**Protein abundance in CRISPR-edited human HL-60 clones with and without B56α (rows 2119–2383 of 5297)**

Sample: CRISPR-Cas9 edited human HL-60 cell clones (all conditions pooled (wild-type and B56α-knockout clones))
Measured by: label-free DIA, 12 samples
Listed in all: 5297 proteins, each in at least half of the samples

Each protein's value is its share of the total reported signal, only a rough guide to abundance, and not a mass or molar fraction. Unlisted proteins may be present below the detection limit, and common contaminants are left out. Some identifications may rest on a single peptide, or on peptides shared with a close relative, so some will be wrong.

| Gene | Protein name | Amount (ppm) |
| --- | --- | --- |
| ECI2 | Enoyl-CoA delta isomerase 2 | 36 |
| KIAA1143 | Uncharacterized protein KIAA1143 | 36 |
| CMC1 | COX assembly mitochondrial protein homolog | 36 |
| GTF2H2/GTF2H2C | General transcription factor IIH subunit 2 | 36 |
| COX17 | Cytochrome c oxidase copper chaperone | 36 |
| ASAH1 | Acid ceramidase | 36 |
| CC2D1A | Coiled-coil and C2 domain-containing protein 1A | 36 |
| EMC7 | Endoplasmic reticulum membrane protein complex subunit 7 | 36 |
| SDE2 | Splicing regulator SDE2 | 36 |
| DDX42 | ATP-dependent RNA helicase DDX42 | 36 |
| ATP6V0A2 | V-type proton ATPase 116 kDa subunit a 2 | 36 |
| CTDSPL2 | CTD small phosphatase-like protein 2 | 36 |
| UBXN4 | UBX domain-containing protein 4 | 36 |
| HMG20A | High mobility group protein 20A | 36 |
| GTF3C3 | General transcription factor 3C polypeptide 3 | 36 |
| MFN2 | Mitofusin-2 | 36 |
| DNAJB12 | DnaJ homolog subfamily B member 12 | 36 |
| TONSL | Tonsoku-like protein | 36 |
| COMMD2 | COMM domain-containing protein 2 | 36 |
| HSD17B7 | 3-keto-steroid reductase/17-beta-hydroxysteroid dehydrogenase 7 | 36 |
| STXBP5 | Syntaxin-binding protein 5 | 36 |
| BAG6 | Large proline-rich protein BAG6 | 36 |
| IQGAP2 | Ras GTPase-activating-like protein IQGAP2 | 36 |
| TCF20 | Transcription factor 20 | 36 |
| ARMCX3 | Armadillo repeat-containing X-linked protein 3 | 36 |
| SEL1L | Protein sel-1 homolog 1 | 35 |
| GTF2E1 | General transcription factor IIE subunit 1 | 35 |
| OTULIN | Ubiquitin thioesterase otulin | 35 |
| MRPL2 | Large ribosomal subunit protein uL2m | 35 |
| TGS1 | Trimethylguanosine synthase | 35 |
| G6PD | Glucose-6-phosphate 1-dehydrogenase | 35 |
| ITPR1 | Inositol 1,4,5-trisphosphate-gated calcium channel ITPR1 | 35 |
| SNRNP27 | U4/U6.U5 small nuclear ribonucleoprotein 27 kDa protein | 35 |
| RPL18 | Large ribosomal subunit protein eL18 | 35 |
| QTRT1 | Queuine tRNA-ribosyltransferase catalytic subunit 1 | 35 |
| KGD4 | Alpha-ketoglutarate dehydrogenase component 4 | 35 |
| FAR1 | Fatty acyl-CoA reductase 1 | 35 |
| RFT1 | Man(5)GlcNAc(2)-PP-dolichol translocation protein RFT1 | 35 |
| PTMS | Parathymosin | 35 |
| ATP2B1 | Plasma membrane calcium-transporting ATPase 1 | 35 |
| POLR3F | DNA-directed RNA polymerase III subunit RPC6 | 35 |
| FAM50A | Protein FAM50A | 35 |
| OGFOD1 | Prolyl 3-hydroxylase OGFOD1 | 35 |
| CFAP20 | Cilia- and flagella-associated protein 20 | 35 |
| RNF181 | E3 ubiquitin-protein ligase RNF181 | 35 |
| TIMM21 | Mitochondrial import inner membrane translocase subunit Tim21 | 35 |
| SMCHD1 | Structural maintenance of chromosomes flexible hinge domain-containing protein 1 | 35 |
| RPL26 | Large ribosomal subunit protein uL24 | 35 |
| SPAG7 | Sperm-associated antigen 7 | 35 |
| HEBP2 | Heme-binding protein 2 | 34 |
| TUBAL3 | Tubulin alpha chain-like 3 | 34 |
| FOXK1 | Forkhead box protein K1 | 34 |
| FAF1 | FAS-associated factor 1 | 34 |
| TRMT1L | tRNA (guanine(27)-N(2))-dimethyltransferase | 34 |
| YJU2 | Splicing factor YJU2 | 34 |
| ELOVL1 | Very long chain fatty acid elongase 1 | 34 |
| CCDC43 | Coiled-coil domain-containing protein 43 | 34 |
| CDK7 | Cyclin-dependent kinase 7 | 34 |
| ANAPC2 | Anaphase-promoting complex subunit 2 | 34 |
| MPDU1 | Mannose-P-dolichol utilization defect 1 protein | 34 |
| ARIH2 | E3 ubiquitin-protein ligase ARIH2 | 34 |
| TMEM97 | Sigma intracellular receptor 2 | 34 |
| HYPK | Huntingtin-interacting protein K | 34 |
| COA3 | Cytochrome c oxidase assembly factor 3 homolog, mitochondrial | 34 |
| PHAX | Phosphorylated adapter RNA export protein | 34 |
| CCDC9 | Coiled-coil domain-containing protein 9 | 34 |
| ANO6 | Anoctamin-6 | 34 |
| MRPL22 | Large ribosomal subunit protein uL22m | 34 |
| MORF4L2 | Mortality factor 4-like protein 2 | 34 |
| TFDP1 | Transcription factor Dp-1 | 34 |
| YIPF3 | Protein YIPF3 | 34 |
| COQ9 | Ubiquinone biosynthesis protein COQ9, mitochondrial | 34 |
| THUMPD3 | tRNA (guanine(6)-N(2))-methyltransferase THUMP3 | 34 |
| FLAD1 | FAD synthase | 34 |
| CYB5R4 | Cytochrome b5 reductase 4 | 34 |
| ISCA2 | Iron-sulfur cluster assembly 2 homolog, mitochondrial | 34 |
| SMC4 | Structural maintenance of chromosomes protein 4 | 33 |
| ALDH3A2 | Aldehyde dehydrogenase family 3 member A2 | 33 |
| ACOT8 | Acyl-coenzyme A thioesterase 8 | 33 |
| CEP250 | Centrosome-associated protein CEP250 | 33 |
| TBL2 | Transducin beta-like protein 2 | 33 |
| AK6 | Adenylate kinase isoenzyme 6 | 33 |
| RBM33 | RNA-binding protein 33 | 33 |
| DHRS1 | Dehydrogenase/reductase SDR family member 1 | 33 |
| KIAA2013 | Uncharacterized protein KIAA2013 | 33 |
| MED15 | Mediator of RNA polymerase II transcription subunit 15 | 33 |
| DTD1 | D-aminoacyl-tRNA deacylase 1 | 33 |
| COMMD5 | COMM domain-containing protein 5 | 33 |
| NOM1 | Nucleolar MIF4G domain-containing protein 1 | 33 |
| GOPC | Golgi-associated PDZ and coiled-coil motif-containing protein | 33 |
| NBAS | NBAS subunit of NRZ tethering complex | 33 |
| MAP2K7 | Dual specificity mitogen-activated protein kinase kinase 7 | 33 |
| MRPL14 | Large ribosomal subunit protein uL14m | 33 |
| PABPC1 | Polyadenylate-binding protein 1 | 33 |
| NUBP1 | Cytosolic Fe-S cluster assembly factor NUBP1 | 33 |
| MVK | Mevalonate kinase | 33 |
| MRPS17 | Small ribosomal subunit protein uS17m | 33 |
| SACM1L | Phosphatidylinositol-3-phosphatase SAC1 | 33 |
| CRIPT | Cysteine-rich PDZ-binding protein | 33 |
| PSMB8 | Proteasome subunit beta type-8 | 33 |
| MRPS6 | Small ribosomal subunit protein bS6m | 33 |
| MPHOSPH6 | M-phase phosphoprotein 6 | 33 |
| RP2 | Protein XRP2 | 33 |
| RER1 | Protein RER1 | 33 |
| TEX264 | Testis-expressed protein 264 | 33 |
| LIPA | Lysosomal acid lipase/cholesteryl ester hydrolase | 33 |
| RPF1 | Ribosome production factor 1 | 33 |
| LCMT1 | Leucine carboxyl methyltransferase 1 | 32 |
| PPA2 | Inorganic pyrophosphatase 2, mitochondrial | 32 |
| LEMD3 | Inner nuclear membrane protein Man1 | 32 |
| GMNN | Geminin | 32 |
| GID8 | Glucose-induced degradation protein 8 homolog | 32 |
| RAB5A | Ras-related protein Rab-5A | 32 |
| TMA7 | Translation machinery-associated protein 7 | 32 |
| COPS7A | COP9 signalosome complex subunit 7a | 32 |
| NFKBIB | NF-kappa-B inhibitor beta | 32 |
| NMT1 | Glycylpeptide N-tetradecanoyltransferase 1 | 32 |
| COG5 | Conserved oligomeric Golgi complex subunit 5 | 32 |
| GNG5 | Guanine nucleotide-binding protein G(I)/G(S)/G(O) subunit gamma-5 | 32 |
| CD63 | CD63 antigen | 32 |
| GTF2H4 | General transcription factor IIH subunit 4 | 32 |
| RANBP6 | Ran-binding protein 6 | 32 |
| NAGA | Alpha-N-acetylgalactosaminidase | 32 |
| NT5C | 5'(3')-deoxyribonucleotidase, cytosolic type | 32 |
| INTS3 | Integrator complex subunit 3 | 32 |
| CSTB | Cystatin-B | 32 |
| CUL3 | Cullin-3 | 32 |
| CCDC93 | Coiled-coil domain-containing protein 93 | 32 |
| BCS1L | Mitochondrial chaperone BCS1 | 32 |
| MEA1 | Male-enhanced antigen 1 | 32 |
| UTRN | Utrophin | 32 |
| ERAP2 | Endoplasmic reticulum aminopeptidase 2 | 32 |
| NRM | Nurim | 32 |
| AP2A2 | AP-2 complex subunit alpha-2 | 32 |
| TRUB1 | Pseudouridylate synthase TRUB1 | 32 |
| RNF5 | E3 ubiquitin-protein ligase RNF5 | 32 |
| GANAB | Neutral alpha-glucosidase AB | 32 |
| ACTA1 | Actin, alpha skeletal muscle | 32 |
| SAR1B | Small COPII coat GTPase SAR1B | 32 |
| POLRMT | DNA-directed RNA polymerase, mitochondrial | 32 |
| DHX33 | ATP-dependent RNA helicase DHX33 | 32 |
| NAA35 | N-alpha-acetyltransferase 35, NatC auxiliary subunit | 31 |
| ANKRD13A | Ankyrin repeat domain-containing protein 13A | 31 |
| PRPF39 | Pre-mRNA-processing factor 39 | 31 |
| TARS2 | Threonine--tRNA ligase, mitochondrial | 31 |
| FOCAD | Focadhesin | 31 |
| H6PD | GDH/6PGL endoplasmic bifunctional protein | 31 |
| PSME3IP1 | PSME3-interacting protein | 31 |
| NT5DC1 | 5'-nucleotidase domain-containing protein 1 | 31 |
| EIF4EBP1 | Eukaryotic translation initiation factor 4E-binding protein 1 | 31 |
| NDUFAF3 | NADH dehydrogenase [ubiquinone] 1 alpha subcomplex assembly factor 3 | 31 |
| DNAJC21 | DnaJ homolog subfamily C member 21 | 31 |
| RSBN1 | Lysine-specific demethylase 9 | 31 |
| LYZ | Lysozyme C | 31 |
| PAXBP1 | PAX3- and PAX7-binding protein 1 | 31 |
| CDNF | Cerebral dopamine neurotrophic factor | 31 |
| UQCRFS1 | Cytochrome b-c1 complex subunit Rieske, mitochondrial | 31 |
| PARP2 | Poly [ADP-ribose] polymerase 2 | 31 |
| PNPO | Pyridoxine-5'-phosphate oxidase | 31 |
| JMJD6 | Bifunctional arginine demethylase and lysyl-hydroxylase JMJD6 | 31 |
| POLR3B | DNA-directed RNA polymerase III subunit RPC2 | 31 |
| STX17 | Syntaxin-17 | 31 |
| MRI1 | Methylthioribose-1-phosphate isomerase | 31 |
| GOLIM4 | Golgi integral membrane protein 4 | 31 |
| ASCC1 | Activating signal cointegrator 1 complex subunit 1 | 31 |
| MTIF2 | Translation initiation factor IF-2, mitochondrial | 31 |
| KIF2C | Kinesin-like protein KIF2C | 31 |
| MAP3K1 | Mitogen-activated protein kinase kinase kinase 1 | 31 |
| SLC25A22 | Mitochondrial glutamate carrier 1 | 31 |
| CABIN1 | Calcineurin-binding protein cabin-1 | 31 |
| GALK2 | N-acetylgalactosamine kinase | 31 |
| CD151 | CD151 antigen | 31 |
| NUP54 | Nucleoporin p54 | 31 |
| HDDC2 | 5'-deoxynucleotidase HDDC2 | 31 |
| CCNH | Cyclin-H | 31 |
| HSH2D | Hematopoietic SH2 domain-containing protein | 31 |
| SLC1A4 | Neutral amino acid transporter A | 31 |
| DIP2B | Disco-interacting protein 2 homolog B | 30 |
| COMMD8 | COMM domain-containing protein 8 | 30 |
| XRN1 | 5'-3' exoribonuclease 1 | 30 |
| CNIH4 | Protein cornichon homolog 4 | 30 |
| RFX5 | DNA-binding protein RFX5 | 30 |
| TMEM205 | Transmembrane protein 205 | 30 |
| DYNLRB1 | Dynein light chain roadblock-type 1 | 30 |
| CARM1 | Histone-arginine methyltransferase CARM1 | 30 |
| EIF1 | Eukaryotic translation initiation factor 1 | 30 |
| RASA3 | Ras GTPase-activating protein 3 | 30 |
| PIKFYVE | 1-phosphatidylinositol 3-phosphate 5-kinase | 30 |
| TOP3B | DNA topoisomerase 3-beta-1 | 30 |
| FAHD1 | Oxaloacetate tautomerase FAHD1, mitochondrial | 30 |
| MRPL10 | Large ribosomal subunit protein uL10m | 30 |
| MTFP1 | Mitochondrial fission process protein 1 | 30 |
| KBTBD11 | Kelch repeat and BTB domain-containing protein 11 | 30 |
| DPF2 | Zinc finger protein ubi-d4 | 30 |
| SIPA1 | Signal-induced proliferation-associated protein 1 | 30 |
| ANKZF1 | tRNA endonuclease ANKZF1 | 30 |
| MAGED2 | Melanoma-associated antigen D2 | 30 |
| CHCHD1 | Small ribosomal subunit protein mS37 | 30 |
| ROCK2 | Rho-associated protein kinase 2 | 30 |
| SPRYD4 | SPRY domain-containing protein 4 | 30 |
| PLK1 | Serine/threonine-protein kinase PLK1 | 30 |
| KIF14 | Kinesin-like protein KIF14 | 30 |
| ARFGAP2 | ADP-ribosylation factor GTPase-activating protein 2 | 30 |
| F11R | Junctional adhesion molecule A | 30 |
| TEX30 | Testis-expressed protein 30 | 30 |
| C2orf49 | Ashwin | 30 |
| CRTAP | Cartilage-associated protein | 30 |
| MRPL54 | Large ribosomal subunit protein mL54 | 30 |
| MT-ND5 | NADH-ubiquinone oxidoreductase chain 5 | 30 |
| NUDT2 | Bis(5'-nucleosyl)-tetraphosphatase [asymmetrical] | 30 |
| RAC3 | Ras-related C3 botulinum toxin substrate 3 | 30 |
| SDF2L1 | Stromal cell-derived factor 2-like protein 1 | 30 |
| RNF214 | RING finger protein 214 | 30 |
| TIMM23 | Mitochondrial import inner membrane translocase subunit Tim23 | 30 |
| SET | Protein SET | 30 |
| ARL3 | ADP-ribosylation factor-like protein 3 | 30 |
| POFUT1 | GDP-fucose protein O-fucosyltransferase 1 | 30 |
| ARPP19 | cAMP-regulated phosphoprotein 19 | 29 |
| ERI1 | 3'-5' exoribonuclease 1 | 29 |
| HNRNPU | Heterogeneous nuclear ribonucleoprotein U | 29 |
| CD58 | Lymphocyte function-associated antigen 3 | 29 |
| SAP130 | Histone deacetylase complex subunit SAP130 | 29 |
| TGFBI | Transforming growth factor-beta-induced protein ig-h3 | 29 |
| NPTN | Neuroplastin | 29 |
| VPS35L | VPS35 endosomal protein-sorting factor-like | 29 |
| NRBP1 | Nuclear receptor-binding protein | 29 |
| NOL7 | U3 small nucleolar RNA-associated protein NOL7 | 29 |
| GYS1 | Glycogen [starch] synthase, muscle | 29 |
| ATP6AP2 | Renin receptor | 29 |
| MAGED1 | Melanoma-associated antigen D1 | 29 |
| IBA57 | Iron-sulfur cluster assembly factor IBA57, mitochondrial | 29 |
| GTF2E2 | Transcription initiation factor IIE subunit beta | 29 |
| GREB1L | GREB1-like protein | 29 |
| CORO2A | Coronin-2A | 29 |
| RALA | Ras-related protein Ral-A | 29 |
| BCKDHB | 2-oxoisovalerate dehydrogenase subunit beta, mitochondrial | 29 |
| SERF2 | Small EDRK-rich factor 2 | 29 |
| GSK3A | Glycogen synthase kinase-3 alpha | 29 |
| ASL | Argininosuccinate lyase | 29 |
| ISG20L2 | Interferon-stimulated 20 kDa exonuclease-like 2 | 29 |
| CIRBP | Cold-inducible RNA-binding protein | 29 |
| TELO2 | Telomere length regulation protein TEL2 homolog | 29 |
| PSMB10 | Proteasome subunit beta type-10 | 29 |
| TNIK | TRAF2 and NCK-interacting protein kinase | 29 |
| MAP3K20 | Mitogen-activated protein kinase kinase kinase 20 | 29 |
| FAH | Fumarylacetoacetase | 29 |
| TMX4 | Thioredoxin-related transmembrane protein 4 | 29 |
| SNX27 | Sorting nexin-27 | 29 |
| NDUFA6 | NADH dehydrogenase [ubiquinone] 1 alpha subcomplex subunit 6 | 29 |
| NUP35 | Nucleoporin NUP35 | 29 |
| INTS14 | Integrator complex subunit 14 | 29 |
| ISCU | Iron-sulfur cluster assembly enzyme ISCU | 28 |
| CD99 | CD99 antigen | 28 |
| GSTP1 | Glutathione S-transferase P | 28 |
| ELL | RNA polymerase II elongation factor ELL | 28 |
| COA4 | Cytochrome c oxidase assembly factor 4 homolog, mitochondrial | 28 |
| VPS26B | Vacuolar protein sorting-associated protein 26B | 28 |
| MAP2K1 | Dual specificity mitogen-activated protein kinase kinase 1 | 28 |
| RAB35 | Ras-related protein Rab-35 | 28 |
| ARHGEF6 | Rho guanine nucleotide exchange factor 6 | 28 |
| CCDC97 | Coiled-coil domain-containing protein 97 | 28 |
| RPP25L | Ribonuclease P protein subunit p25-like protein | 28 |
| SAMD1 | Sterile alpha motif domain-containing protein 1 | 28 |
| HSP90AB4P | Putative heat shock protein HSP 90-beta 4 | 28 |
| CFDP1 | Craniofacial development protein 1 | 28 |